Slc6a6 (Sodium- and chloride-dependent taurine transporter), Rattus norvegicus

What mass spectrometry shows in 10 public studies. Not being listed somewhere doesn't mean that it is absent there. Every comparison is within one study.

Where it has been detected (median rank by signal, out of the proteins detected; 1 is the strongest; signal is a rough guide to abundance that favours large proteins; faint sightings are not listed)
- neurointermediate lobe of pituitary  rank 2200 of 7400 (2 studies, 1900 to 2500)
- NR8383 cells  rank 2000 of 6000 (1 study)
- urine  rank 1200 of 1900 (1 study)
- INS-1E cells  rank 3100 of 10000 (1 study)
- bone marrow mesenchymal stromal cells  rank 2700 of 7300 (1 study)
- glomerulus  rank 2800 of 6200 (1 study)
- kidney tubules  rank 3000 of 5900 (1 study)
- heart  rank 4100 of 6700 (1 study)

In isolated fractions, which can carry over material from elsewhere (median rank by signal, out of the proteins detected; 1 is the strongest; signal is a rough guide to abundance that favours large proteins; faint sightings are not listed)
- INS-1E cells, membranes  rank 2000 of 9300 (1 study)
- L6 myoblasts, membranes  rank 1700 of 6200 (1 study)
- INS-1E cells, nucleus  rank 2100 of 9300 (1 study)

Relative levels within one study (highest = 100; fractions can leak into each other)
- fractions of INS-1E cells: nucleus 100, membranes 98, whole 55, cytoplasm 3

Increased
- bile acid diet (1% w/w, 10 days) vs control diet [colonic epithelial cells isolated from male Wistar Munich rats]: 1.3x (n=5)

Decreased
- 3 days of differentiation vs undifferentiated myoblasts [membrane-enriched fraction of rat L6 myoblast cell line differentiated into myotubes]: 1.3x (n=3)

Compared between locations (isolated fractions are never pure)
- cytoplasm vs total lysate [Rattus norvegicus INS-1E cells]: 24x lower (n=3)
- nucleus vs total lysate [Rattus norvegicus INS-1E cells]: 1.8x higher (n=3)